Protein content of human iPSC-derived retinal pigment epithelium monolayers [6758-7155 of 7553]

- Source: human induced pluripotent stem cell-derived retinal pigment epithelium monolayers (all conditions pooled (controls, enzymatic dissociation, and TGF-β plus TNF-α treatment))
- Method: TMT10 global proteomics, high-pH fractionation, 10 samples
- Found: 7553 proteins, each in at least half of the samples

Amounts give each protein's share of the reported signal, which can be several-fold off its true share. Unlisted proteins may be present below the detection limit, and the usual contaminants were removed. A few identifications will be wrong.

Gene	Protein id	Protein name	Amount (ppm)
SMPD2	O60906	Sphingomyelin phosphodiesterase 2	5.6
TMEM115	Q12893	Transmembrane protein 115	5.5
POM121C	A8CG34	Nuclear envelope pore membrane protein POM 121C	5.5
SERINC5	Q86VE9	Serine incorporator 5	5.5
SLC25A44	Q96H78	Solute carrier family 25 member 44	5.5
ZFAND2B	Q8WV99	AN1-type zinc finger protein 2B	5.5
MAK16	Q9BXY0	Protein MAK16 homolog	5.5
DENND5A	Q6IQ26	DENN domain-containing protein 5A	5.5
SNX21	Q969T3	Sorting nexin-21	5.5
FAM117B	Q6P1L5	Protein FAM117B	5.5
COA1	Q9GZY4	Cytochrome c oxidase assembly factor 1 homolog	5.5
CFB	P00751	Complement factor B	5.5
CCDC8	Q9H0W5	Coiled-coil domain-containing protein 8	5.5
KATNB1	Q9BVA0	Katanin p80 WD40 repeat-containing subunit B1	5.5
TMEM50A	O95807	Transmembrane protein 50A	5.4
SUPT20H	Q8NEM7	Transcription factor SPT20 homolog	5.4
VCX2/VCX3A/VCX/…	Q9H322	Variable charge X-linked protein 2	5.4
MRPS14	O60783	Small ribosomal subunit protein uS14m	5.4
TMEM260	Q9NX78	Protein O-mannosyl-transferase TMEM260	5.4
SLC30A7	Q8NEW0	Zinc transporter 7	5.4
TBC1D7	Q9P0N9	TBC1 domain family member 7	5.4
TFB1M	Q8WVM0	Dimethyladenosine transferase 1, mitochondrial	5.4
NINL	Q9Y2I6	Ninein-like protein	5.4
MVB12A	Q96EY5	Multivesicular body subunit 12A	5.4
SUPT7L	O94864	STAGA complex 65 subunit gamma	5.4
NAA20	P61599	N-alpha-acetyltransferase 20	5.4
IFT80	Q9P2H3	Intraflagellar transport protein 80 homolog	5.3
CASTOR2	A6NHX0	Cytosolic arginine sensor for mTORC1 subunit 2	5.3
SCAPER	Q9BY12	S phase cyclin A-associated protein in the endoplasmic reticulum	5.3
CNMD	O75829	Leukocyte cell-derived chemotaxin 1	5.3
SIX3	O95343	Homeobox protein SIX3	5.3
GTPBP3	Q969Y2	5-taurinomethyluridine-[tRNA] synthase subunit GTPB3, mitochondrial	5.3
MED21	Q13503	Mediator of RNA polymerase II transcription subunit 21	5.3
INO80	Q9ULG1	Chromatin-remodeling ATPase INO80	5.3
TUBGCP5	Q96RT8	Gamma-tubulin complex component 5	5.3
POLR2M	P0CAP2	DNA-directed RNA polymerase II subunit GRINL1A	5.3
SPIN1	Q9Y657	Spindlin-1	5.3
PABIR2	Q7Z309	PABIR family member 2	5.3
STK11	Q15831	Serine/threonine-protein kinase STK11	5.3
USP31	Q70CQ4	Ubiquitin carboxyl-terminal hydrolase 31	5.3
MAPK8	P45983	Mitogen-activated protein kinase 8	5.3
ANKRD11	Q6UB99	Ankyrin repeat domain-containing protein 11	5.3
SLC25A29	Q8N8R3	Mitochondrial basic amino acids transporter	5.3
HMCES	Q96FZ2	Abasic site processing protein HMCES	5.3
BANP	Q8N9N5	Protein BANP	5.3
S100A4	P26447	Protein S100-A4	5.3
GARRE1	O15063	Granule associated Rac and RHOG effector protein 1	5.2
MAD2L2	Q9UI95	Mitotic spindle assembly checkpoint protein MAD2B	5.2
PICK1	Q9NRD5	PRKCA-binding protein	5.2
CRLF3	Q8IUI8	Cytokine receptor-like factor 3	5.2
DGCR2	P98153	Integral membrane protein DGCR2/IDD	5.2
PEX16	Q9Y5Y5	Peroxisomal membrane protein PEX16	5.2
CSPG4	Q6UVK1	Chondroitin sulfate proteoglycan 4	5.2
BMAL1	O00327	Basic helix-loop-helix ARNT-like protein 1	5.2
CKMT2	P17540	Creatine kinase S-type, mitochondrial	5.2
GLB1L	Q6UWU2	Beta-galactosidase-1-like protein	5.2
CNOT6	Q9ULM6	CCR4-NOT transcription complex subunit 6	5.2
LDLRAP1	Q5SW96	Low density lipoprotein receptor adapter protein 1	5.2
TYW5	A2RUC4	tRNA wybutosine-synthesizing protein 5	5.2
YJU2B	P13994	Probable splicing factor YJU2B	5.2
SLC44A2	Q8IWA5	Choline transporter-like protein 2	5.2
CDNF	Q49AH0	Cerebral dopamine neurotrophic factor	5.2
ARHGAP44	Q17R89	Rho GTPase-activating protein 44	5.2
C6orf89	Q6UWU4	Bombesin receptor-activated protein C6orf89	5.2
ING5	Q8WYH8	Inhibitor of growth protein 5	5.1
EPCAM	P16422	Epithelial cell adhesion molecule	5.1
TSPAN31/TSPAN13	Q12999	Tetraspanin-31	5.1
SEPTIN4	O43236	Septin-4	5.1
RNF185	Q96GF1	E3 ubiquitin-protein ligase RNF185	5.1
POP5	Q969H6	Ribonuclease P/MRP protein subunit POP5	5.1
RETSAT	Q6NUM9	All-trans-retinol 13,14-reductase	5.1
YPEL5	P62699	Protein yippee-like 5	5.1
DPM3	Q9P2X0	Dolichol-phosphate mannosyltransferase subunit 3	5.1
SLC25A17	O43808	Peroxisomal membrane protein PMP34	5.1
GAS2L1	Q99501	GAS2-like protein 1	5.1
MTNAP1	Q9BSJ5	Mitochondrial nucleoid-associated protein 1	5.1
MIPOL1	Q8TD10	Mirror-image polydactyly gene 1 protein	5.1
NDN	Q99608	Necdin	5.1
BTBD2	Q9BX70	BTB/POZ domain-containing protein 2	5.1
NFATC2	Q13469	Nuclear factor of activated T-cells, cytoplasmic 2	5.1
TXNDC16	Q9P2K2	Thioredoxin domain-containing protein 16	5.1
PROSER1	Q86XN7	Proline and serine-rich protein 1	5.1
NOC4L	Q9BVI4	Nucleolar complex protein 4 homolog	5
ZNF639	Q9UID6	Zinc finger protein 639	5
YIF1B	Q5BJH7	Protein YIF1B	5
MAP3K21/MAP3K9	Q5TCX8	Mitogen-activated protein kinase kinase kinase 21	5
SLC2A3/SLC2A14	P11169	Solute carrier family 2, facilitated glucose transporter member 3	5
NAPB	Q9H115	Beta-soluble NSF attachment protein	5
PLA2G6	O60733	85/88 kDa calcium-independent phospholipase A2	5
NDUFA7	O95182	NADH dehydrogenase [ubiquinone] 1 alpha subcomplex subunit 7	5
SH3GL3	Q99963	Endophilin-A3	5
KLHDC2	Q9Y2U9	Kelch domain-containing protein 2	5
ARNT	P27540	Aryl hydrocarbon receptor nuclear translocator	5
ATG2A	Q2TAZ0	Autophagy-related protein 2 homolog A	5
DHRS11	Q6UWP2	Dehydrogenase/reductase SDR family member 11	5
ZNF121	P58317	Zinc finger protein 121	5
PRICKLE2	Q7Z3G6	Prickle-like protein 2	5
HOMEZ	Q8IX15	Homeobox and leucine zipper protein Homez	5
HERC3	Q15034	Probable E3 ubiquitin-protein ligase HERC3	5
GTF2E2	P29084	Transcription initiation factor IIE subunit beta	5
UQCC4	Q4G0I0	Ubiquinol-cytochrome c reductase complex assembly factor 4	4.9
MIB2	Q96AX9	E3 ubiquitin-protein ligase MIB2	4.9
GTF3A	Q92664	Transcription factor IIIA	4.9
URGCP	Q8TCY9	Up-regulator of cell proliferation	4.9
CIR1	Q86X95	Corepressor interacting with RBPJ 1	4.9
CHD1L	Q86WJ1	Chromodomain-helicase-DNA-binding protein 1-like	4.9
PGPEP1	Q9NXJ5	Pyroglutamyl-peptidase 1	4.9
GTPBP10	A4D1E9	GTP-binding protein 10	4.9
TMEM132C	Q8N3T6	Transmembrane protein 132C	4.9
EPC1	Q9H2F5	Enhancer of polycomb homolog 1	4.9
CA8	P35219	Carbonic anhydrase-related protein	4.9
UBN2	Q6ZU65	Ubinuclein-2	4.9
NOTCH3	Q9UM47	Neurogenic locus notch homolog protein 3	4.9
RASA2	Q15283	Ras GTPase-activating protein 2	4.9
MEAF6	Q9HAF1	Chromatin modification-related protein MEAF6	4.9
TRAF5	O00463	TNF receptor-associated factor 5	4.9
GTPBP6	O43824	Putative GTP-binding protein 6	4.9
DGKD/DGKH	Q16760	Diacylglycerol kinase delta	4.9
JAM2	P57087	Junctional adhesion molecule B	4.9
PRDM11	Q9NQV5	PR domain-containing protein 11	4.9
KICS2	Q96MD2	KICSTOR subunit 2	4.9
AFMID	Q63HM1	Kynurenine formamidase	4.9
EZH2	Q15910	Histone-lysine N-methyltransferase EZH2	4.8
TMCO3	Q6UWJ1	Transmembrane and coiled-coil domain-containing protein 3	4.8
KREMEN1	Q96MU8	Kremen protein 1	4.8
LMF1	Q96S06	Lipase maturation factor 1	4.8
TAF6L	Q9Y6J9	TAF6-like RNA polymerase II p300/CBP-associated factor-associated factor 65 kDa subunit 6L	4.8
CTU2	Q2VPK5	Cytoplasmic tRNA 2-thiolation protein 2	4.8
NEK6	Q9HC98	Serine/threonine-protein kinase Nek6	4.8
SCML2	Q9UQR0	Sex comb on midleg-like protein 2	4.8
RIGI	O95786	Antiviral innate immune response receptor RIG-I	4.8
PYGO2	Q9BRQ0	Pygopus homolog 2	4.8
DDX52	Q9Y2R4	Probable ATP-dependent RNA helicase DDX52	4.8
NOTCH2NLA	Q7Z3S9	Notch homolog 2 N-terminal-like protein A	4.8
SCN2B	O60939	Sodium channel regulatory subunit beta-2	4.8
IFT57	Q9NWB7	Intraflagellar transport protein 57 homolog	4.8
XPA	P23025	DNA repair protein complementing XP-A cells	4.8
POLR3E	Q9NVU0	DNA-directed RNA polymerase III subunit RPC5	4.8
DNAJB14	Q8TBM8	DnaJ homolog subfamily B member 14	4.8
TNNC1	P63316	Troponin C, slow skeletal and cardiac muscles	4.8
SCUBE3	Q8IX30	Signal peptide, CUB and EGF-like domain-containing protein 3	4.8
IGFBP2	P18065	Insulin-like growth factor-binding protein 2	4.8
PPTC7	Q8NI37	Protein phosphatase PTC7 homolog	4.8
SLC35E1	Q96K37	Solute carrier family 35 member E1	4.7
E2F4	Q16254	Transcription factor E2F4	4.7
RUBCN	Q92622	Run domain Beclin-1-interacting and cysteine-rich domain-containing protein	4.7
PIGG	Q5H8A4	GPI ethanolamine phosphate transferase 2, catalytic subunit	4.7
C19orf53	Q9UNZ5	Leydig cell tumor 10 kDa protein homolog	4.7
BRSK2/BRSK1	Q8IWQ3	Serine/threonine-protein kinase BRSK2	4.7
YTHDF1	Q9BYJ9	YTH domain-containing family protein 1	4.7
WDR74	Q6RFH5	WD repeat-containing protein 74	4.7
ARHGAP25	P42331	Rho GTPase-activating protein 25	4.7
PAGE1	O75459	P antigen family member 1	4.7
CDK5RAP1	Q96SZ6	Mitochondrial tRNA methylthiotransferase CDK5RAP1	4.7
NFAT5	O94916	Nuclear factor of activated T-cells 5	4.7
SLC25A21	Q9BQT8	Mitochondrial 2-oxodicarboxylate carrier	4.7
UEVLD	Q8IX04	Ubiquitin-conjugating enzyme E2 variant 3	4.7
TMA16	Q96EY4	Translation machinery-associated protein 16	4.7
DHX35	Q9H5Z1	Probable ATP-dependent RNA helicase DHX35	4.7
SLC16A4	O15374	Monocarboxylate transporter 5	4.7
NSL1	Q96IY1	Kinetochore-associated protein NSL1 homolog	4.7
FBRSL1	Q9HCM7	Fibrosin-1-like protein	4.6
COL4A6	Q14031	Collagen alpha-6(IV) chain	4.6
CACHD1	Q5VU97	VWFA and cache domain-containing protein 1	4.6
RAB43	Q86YS6	Ras-related protein Rab-43	4.6
DPYS	Q14117	Dihydropyrimidinase	4.6
DCC	P43146	Netrin receptor DCC	4.6
LEPROT	O15243	Leptin receptor gene-related protein	4.6
TIMM17B	O60830	Mitochondrial import inner membrane translocase subunit Tim17-B	4.6
NR2C1	P13056	Nuclear receptor subfamily 2 group C member 1	4.6
ECRG4	Q9H1Z8	Augurin	4.6
SMIM12	Q96EX1	Small integral membrane protein 12	4.6
MKRN1	Q9UHC7	E3 ubiquitin-protein ligase makorin-1	4.6
EEF1AKMT2	Q5JPI9	EEF1A lysine methyltransferase 2	4.6
IRAG1	Q9Y6F6	Inositol 1,4,5-triphosphate receptor associated 1	4.6
ABLIM3	O94929	Actin-binding LIM protein 3	4.6
ADARB1	P78563	Double-stranded RNA-specific editase 1	4.6
HELT	A6NFD8	Hairy and enhancer of split-related protein HELT	4.6
ZNF286A/ZNF286B	Q9HBT8	Zinc finger protein 286A	4.5
PDGFD	Q9GZP0	Platelet-derived growth factor D	4.5
MGAT2	Q10469	Alpha-1,6-mannosyl-glycoprotein 2-beta-N-acetylglucosaminyltransferase	4.5
SPATA13	Q96N96	Spermatogenesis-associated protein 13	4.5
ZNF174	Q15697	Zinc finger protein 174	4.5
MIB1	Q86YT6	E3 ubiquitin-protein ligase MIB1	4.5
SLC30A5	Q8TAD4	Proton-coupled zinc antiporter SLC30A5	4.5
KCTD5	Q9NXV2	BTB/POZ domain-containing protein KCTD5	4.5
KDM8	Q8N371	Bifunctional peptidase and arginyl-hydroxylase JMJD5	4.5
SLC2A6	Q9UGQ3	Solute carrier family 2, facilitated glucose transporter member 6	4.5
UBN1	Q9NPG3	Ubinuclein-1	4.5
SAMD4A	Q9UPU9	Protein Smaug homolog 1	4.5
MED25	Q71SY5	Mediator of RNA polymerase II transcription subunit 25	4.5
YIPF3	Q9GZM5	Protein YIPF3	4.5
POMK	Q9H5K3	Protein O-mannose kinase	4.5
DRD4	P21917	D(4) dopamine receptor	4.4
GPATCH11	Q8N954	G patch domain-containing protein 11	4.4
TRIM4	Q9C037	E3 ubiquitin-protein ligase TRIM4	4.4
LZTR1	Q8N653	Leucine-zipper-like transcriptional regulator 1	4.4
PGAP6	Q9HCN3	Post-GPI attachment to proteins factor 6	4.4
AMT	P48728	Aminomethyltransferase, mitochondrial	4.4
NPM3	O75607	Nucleoplasmin-3	4.4
POLR3D	P05423	DNA-directed RNA polymerase III subunit RPC4	4.4
SKI	P12755	Ski oncogene	4.4
PITPNM1	O00562	Membrane-associated phosphatidylinositol transfer protein 1	4.4
C15orf40	Q8WUR7	UPF0235 protein C15orf40	4.4
PHAF1	Q9BSU1	Phagosome assembly factor 1	4.4
AZI2	Q9H6S1	5-azacytidine-induced protein 2	4.3
TRAF3IP1	Q8TDR0	TRAF3-interacting protein 1	4.3
ANKHD1-EIF4EBP3	H7C0V5	ANKHD1-EIF4EBP3 readthrough	4.3
AXIN1	O15169	Axin-1	4.3
LRRC45	Q96CN5	Leucine-rich repeat-containing protein 45	4.3
CNTROB	Q8N137	Centrobin	4.3
VEZT	Q9HBM0	Vezatin	4.3
EGFL6	Q8IUX8	Epidermal growth factor-like protein 6	4.3
EXTL2	Q9UBQ6	Exostosin-like 2	4.3
FBXL4	Q9UKA2	F-box/LRR-repeat protein 4	4.3
MYSM1	Q5VVJ2	Deubiquitinase MYSM1	4.3
SLC38A9	Q8NBW4	Neutral amino acid transporter 9	4.3
MAPKAPK3	Q16644	MAP kinase-activated protein kinase 3	4.3
VEZF1	Q14119	Vascular endothelial zinc finger 1	4.3
POMT2	Q9UKY4	Protein O-mannosyl-transferase 2	4.3
CERS1	P27544	Ceramide synthase 1	4.3
ASB6	Q9NWX5	Ankyrin repeat and SOCS box protein 6	4.2
ACSL6	Q9UKU0	Long-chain-fatty-acid--CoA ligase 6	4.2
RAB9B	Q9NP90	Ras-related protein Rab-9B	4.2
TRIM65	Q6PJ69	E3 ubiquitin-protein ligase TRIM65	4.2
HES1	Q14469	Transcription factor HES-1	4.2
ISG20L2	Q9H9L3	Interferon-stimulated 20 kDa exonuclease-like 2	4.2
PATZ1	Q9HBE1	POZ-, AT hook-, and zinc finger-containing protein 1	4.2
PKIA	P61925	cAMP-dependent protein kinase inhibitor alpha	4.2
EIF2AK3	Q9NZJ5	Eukaryotic translation initiation factor 2-alpha kinase 3	4.2
ZFYVE21	Q9BQ24	Zinc finger FYVE domain-containing protein 21	4.2
IMP4	Q96G21	U3 small nucleolar ribonucleoprotein protein IMP4	4.2
TAF5	Q15542	Transcription initiation factor TFIID subunit 5	4.2
MLLT6	P55198	Protein AF-17	4.2
TATDN2	Q93075	3'-5' RNA nuclease TATDN2	4.2
DYNC2I2	Q96EX3	Cytoplasmic dynein 2 intermediate chain 2	4.1
B3GALT6	Q96L58	Beta-1,3-galactosyltransferase 6	4.1
SV2B	Q7L1I2	Synaptic vesicle glycoprotein 2B	4.1
FBXO44	Q9H4M3	F-box only protein 44	4.1
FGFR1OP2	Q9NVK5	FGFR1 oncogene partner 2	4.1
BCLAF3	A2AJT9	BCLAF1 and THRAP3 family member 3	4.1
GFPT2	O94808	Glutamine--fructose-6-phosphate aminotransferase [isomerizing] 2	4.1
SLC39A14	Q15043	Metal cation symporter ZIP14	4.1
THAP4	Q8WY91	Peroxynitrite isomerase THAP4	4.1
SLC4A10	Q6U841	Sodium-driven chloride bicarbonate exchanger	4.1
ZNF580	Q9UK33	Zinc finger protein 580	4.1
SPRYD3	Q8NCJ5	SPRY domain-containing protein 3	4.1
ATP9B	O43861	Probable phospholipid-transporting ATPase IIB	4.1
PDCD2L	Q9BRP1	Programmed cell death protein 2-like	4.1
WLS	Q5T9L3	Protein wntless homolog	4.1
ING1	Q9UK53	Inhibitor of growth protein 1	4.1
TMEM41B	Q5BJD5	Transmembrane protein 41B	4.1
NCOA6	Q14686	Nuclear receptor coactivator 6	4
ELF4	Q99607	ETS-related transcription factor Elf-4	4
TTC8	Q8TAM2	Tetratricopeptide repeat protein 8	4
TOMM6	Q96B49	Mitochondrial import receptor subunit TOM6 homolog	4
CDKN2AIPNL	Q96HQ2	CDKN2AIP N-terminal-like protein	4
UXT	Q9UBK9	Protein UXT	4
FBXO28	Q9NVF7	F-box only protein 28	4
FAM118A	Q9NWS6	Protein FAM118A	4
TRAF4	Q9BUZ4	TNF receptor-associated factor 4	4
OFD1	O75665	Centriole and centriolar satellite protein OFD1	3.9
SLC9A7	Q96T83	Sodium/hydrogen exchanger 7	3.9
TYK2	P29597	Non-receptor tyrosine-protein kinase TYK2	3.9
PLCB1	Q9NQ66	1-phosphatidylinositol 4,5-bisphosphate phosphodiesterase beta-1	3.9
SEMA3A	Q14563	Semaphorin-3A	3.9
GPRIN3	Q6ZVF9	G protein-regulated inducer of neurite outgrowth 3	3.9
PIK3CA	P42336	Phosphatidylinositol 4,5-bisphosphate 3-kinase catalytic subunit alpha isoform	3.9
ATAD2	Q6PL18	ATPase family AAA domain-containing protein 2	3.9
SLC67A1	Q96BI1	Solute carrier family 67 member A1	3.9
INO80B	Q9C086	INO80 complex subunit B	3.9
AGTPBP1	Q9UPW5	Cytosolic carboxypeptidase 1	3.9
POP7	O75817	Ribonuclease P protein subunit p20	3.9
CEP128	Q6ZU80	Centrosomal protein of 128 kDa	3.9
PAIP2B	Q9ULR5	Polyadenylate-binding protein-interacting protein 2B	3.9
POLA2	Q14181	DNA polymerase alpha subunit B	3.9
RRN3	Q9NYV6	RNA polymerase I-specific transcription initiation factor RRN3	3.9
MYL3	P08590	Myosin light chain 3	3.9
PRPF40B	Q6NWY9	Pre-mRNA-processing factor 40 homolog B	3.9
ADAM22	Q9P0K1	Disintegrin and metalloproteinase domain-containing protein 22	3.9
ANKRD46	Q86W74	Ankyrin repeat domain-containing protein 46	3.9
ULK1	O75385	Serine/threonine-protein kinase ULK1	3.9
EPHX4	Q8IUS5	Epoxide hydrolase 4	3.9
MAFF/MAFK/MAFG	Q9ULX9	Transcription factor MafF	3.9
MCUB	Q9NWR8	Calcium uniporter regulatory subunit MCUb, mitochondrial	3.8
TRNAU1AP	Q9NX07	tRNA selenocysteine 1-associated protein 1	3.8
BAK1	Q16611	Bcl-2 homologous antagonist/killer	3.8
SV2A	Q7L0J3	Synaptic vesicle glycoprotein 2A	3.8
ANOS1	P23352	Anosmin-1	3.8
ZFAND5	O76080	AN1-type zinc finger protein 5	3.8
ABCD4	O14678	Lysosomal cobalamin transporter ABCD4	3.8
NTAN1	Q96AB6	Protein N-terminal asparagine amidohydrolase	3.8
FOSL1	P15407	Fos-related antigen 1	3.8
ZNF622	Q969S3	Cytoplasmic 60S subunit biogenesis factor ZNF622	3.8
AMPH	P49418	Amphiphysin	3.8
VPS37C	A5D8V6	Vacuolar protein sorting-associated protein 37C	3.8
TMCC2	O75069	Transmembrane and coiled-coil domains protein 2	3.8
NNMT	P40261	Nicotinamide N-methyltransferase	3.8
SDK1	Q7Z5N4	Protein sidekick-1	3.8
CCDC9B	Q6ZUT6	Coiled-coil domain-containing protein 9B	3.8
PAN3	Q58A45	PAN2-PAN3 deadenylation complex subunit PAN3	3.8
SBSPON	Q8IVN8	Somatomedin-B and thrombospondin type-1 domain-containing protein	3.8
YIF1A	O95070	Protein YIF1A	3.8
CPT1C	Q8TCG5	Palmitoyl thioesterase CPT1C	3.8
CDR2L	Q86X02	Cerebellar degeneration-related protein 2-like	3.8
MTERF3	Q96E29	Transcription termination factor 3, mitochondrial	3.8
SP2	Q02086	Transcription factor Sp2	3.7
UBE3B	Q7Z3V4	Ubiquitin-protein ligase E3B	3.7
HEXD	Q8WVB3	Hexosaminidase D	3.7
NARF	Q9UHQ1	Nuclear prelamin A recognition factor	3.7
LRRC7	Q96NW7	Leucine-rich repeat-containing protein 7	3.7
ABHD5	Q8WTS1	1-acylglycerol-3-phosphate O-acyltransferase ABHD5	3.7
MAL2	Q969L2	Protein MAL2	3.7
SLC25A15	Q9Y619	Mitochondrial ornithine transporter 1	3.7
OAF	Q86UD1	Out at first protein homolog	3.7
THAP12	O43422	52 kDa repressor of the inhibitor of the protein kinase	3.7
SAMD14	Q8IZD0	Sterile alpha motif domain-containing protein 14	3.7
GTF2H3	Q13889	General transcription factor IIH subunit 3	3.7
TINF2	Q9BSI4	TERF1-interacting nuclear factor 2	3.7
CHST3	Q7LGC8	Carbohydrate sulfotransferase 3	3.7
GPAT3	Q53EU6	Glycerol-3-phosphate acyltransferase 3	3.7
CBARP	Q8N350	Voltage-dependent calcium channel beta subunit-associated regulatory protein	3.7
BRWD1	Q9NSI6	Bromodomain and WD repeat-containing protein 1	3.7
FAM133B	Q5BKY9	Protein FAM133B	3.7
SMAD5	Q99717	Mothers against decapentaplegic homolog 5	3.7
C2CD4C	Q8TF44	C2 calcium-dependent domain-containing protein 4C	3.7
PBLD	P30039	Phenazine biosynthesis-like domain-containing protein	3.6
NDUFS5	O43920	NADH dehydrogenase [ubiquinone] iron-sulfur protein 5	3.6
SCYL3	Q8IZE3	Protein-associating with the carboxyl-terminal domain of ezrin	3.6
DPP4	P27487	Dipeptidyl peptidase 4	3.6
FAAP100	Q0VG06	Fanconi anemia core complex-associated protein 100	3.6
SEPSECS	Q9HD40	O-phosphoseryl-tRNA(Sec) selenium transferase	3.6
ETS1	P14921	Protein C-ets-1	3.6
PIGX	Q8TBF5	GPI alpha-1,4-mannosyltransferase I, stabilizing subunit	3.6
GLT8D1	Q68CQ7	Glycosyltransferase 8 domain-containing protein 1	3.6
ZNF691	Q5VV52	Zinc finger protein 691	3.6
AGPAT2	O15120	1-acyl-sn-glycerol-3-phosphate acyltransferase beta	3.6
MRPL30	Q8TCC3	Large ribosomal subunit protein uL30m	3.6
NUDT6	P53370	Nucleoside diphosphate-linked moiety X motif 6	3.5
APBB1	O00213	Amyloid beta precursor protein binding family B member 1	3.5
MED19	A0JLT2	Mediator of RNA polymerase II transcription subunit 19	3.5
PTP4A3	O75365	Protein tyrosine phosphatase type IVA 3	3.5
ERAL1	O75616	GTPase Era, mitochondrial	3.5
NOCT	Q9UK39	Nocturnin	3.5
MIS12	Q9H081	Protein MIS12 homolog	3.5
SVBP	Q8N300	Small vasohibin-binding protein	3.5
EYA2	O00167	Protein phosphatase EYA2	3.5
AP5M1	Q9H0R1	AP-5 complex subunit mu-1	3.5
NT5E	P21589	5'-nucleotidase	3.5
RHBDF1	Q96CC6	Inactive rhomboid protein 1	3.5
SYDE2	Q5VT97	Rho GTPase-activating protein SYDE2	3.5
TMEM50B	P56557	Transmembrane protein 50B	3.5
PHETA1	Q8N4B1	Sesquipedalian-1	3.5
RAD9A	Q99638	Cell cycle checkpoint control protein RAD9A	3.5
CHTF18	Q8WVB6	Chromosome transmission fidelity protein 18 homolog	3.5
MACROD2	A1Z1Q3	ADP-ribose glycohydrolase MACROD2	3.5
EOGT	Q5NDL2	EGF domain-specific O-linked N-acetylglucosamine transferase	3.5
PRIM1	P49642	DNA primase small subunit	3.5
DROSHA	Q9NRR4	Ribonuclease 3	3.5
PHF23	Q9BUL5	PHD finger protein 23	3.5
DDX19B	Q9UMR2	ATP-dependent RNA helicase DDX19B	3.5
NAT8L	Q8N9F0	N-acetylaspartate synthetase	3.5
SLC25A40	Q8TBP6	Mitochondrial glutathione transporter SLC25A40	3.4
CADPS2	Q86UW7	Calcium-dependent secretion activator 2	3.4
CAVIN2	O95810	Caveolae-associated protein 2	3.4
NPHP4	O75161	Nephrocystin-4	3.4
SEMA3D	O95025	Semaphorin-3D	3.4
TRABD	Q9H4I3	TraB domain-containing protein	3.4
TMBIM6	P55061	Bax inhibitor 1	3.4
HELLS	Q9NRZ9	Lymphoid-specific helicase	3.4
CXCL12	P48061	Stromal cell-derived factor 1	3.4
LIX1L	Q8IVB5	LIX1-like protein	3.4
SYN2	Q92777	Synapsin-2	3.4
NRDE2	Q9H7Z3	Nuclear exosome regulator NRDE2	3.4
MIGA1	Q8NAN2	Mitoguardin 1	3.4
TOP3B	O95985	DNA topoisomerase 3-beta-1	3.4
MTRR	Q9UBK8	Methionine synthase reductase	3.4
GGNBP2	Q9H3C7	Gametogenetin-binding protein 2	3.4
SMUG1	Q53HV7	Single-strand selective monofunctional uracil DNA glycosylase	3.4
GMEB1	Q9Y692	Glucocorticoid modulatory element-binding protein 1	3.4
POLE4	Q9NR33	DNA polymerase epsilon subunit 4	3.4
DUSP16	Q9BY84	Dual specificity protein phosphatase 16	3.3
SLC25A23	Q9BV35	Mitochondrial adenyl nucleotide antiporter SLC25A23	3.3
KBTBD2	Q8IY47	Kelch repeat and BTB domain-containing protein 2	3.3
TYW1B/TYW1	Q6NUM6	S-adenosyl-L-methionine-dependent tRNA 4-demethylwyosine synthase TYW1B	3.3
SUMF1	Q8NBK3	Formylglycine-generating enzyme	3.3
RFX5	P48382	DNA-binding protein RFX5	3.3
ZNF789	Q5FWF6	Zinc finger protein 789	3.3
KATNAL1	Q9BW62	Katanin p60 ATPase-containing subunit A-like 1	3.3
PPP1R14A	Q96A00	Protein phosphatase 1 regulatory subunit 14A	3.3
APBA3	O96018	Amyloid-beta A4 precursor protein-binding family A member 3	3.3
BCOR	Q6W2J9	BCL-6 corepressor	3.3
TERF1	P54274	Telomeric repeat-binding factor 1	3.3
GHDC	Q8N2G8	GH3 domain-containing protein	3.3
MKLN1	Q9UL63	Muskelin	3.3
ITPR3	Q14573	Inositol 1,4,5-trisphosphate-gated calcium channel ITPR3	3.3
DLGAP1	O14490	Disks large-associated protein 1	3.3
ST6GALNAC2	Q9UJ37	Alpha-N-acetylgalactosaminide alpha-2,6-sialyltransferase 2	3.3